Akkermansia muciniphila Efflux transporter, RND family, MFP subunit (Amuc_2041)

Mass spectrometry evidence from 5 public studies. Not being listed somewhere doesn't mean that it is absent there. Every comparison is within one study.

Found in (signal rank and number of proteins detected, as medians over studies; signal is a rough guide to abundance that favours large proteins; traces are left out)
cultured cells [no. 220 of 710 (3 studies, 110 to 270)]
feces (Mus musculus with Bacteroides caecimuris with Akkermansia muciniphila) [no. 2400 of 3900 (1 study)]

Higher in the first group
added Akkermansia muciniphila vs Bacteroides caecimuris alone, in control mice — feces of gnotobiotic mice colonized with Bacteroides caecimuris — quantified only in wild type, +Akkermansia (n=6)

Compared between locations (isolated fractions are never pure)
extracellular vesicles vs EV-free supernatant — secreted fractions of Akkermansia muciniphila culture medium — 47-fold higher (n=3)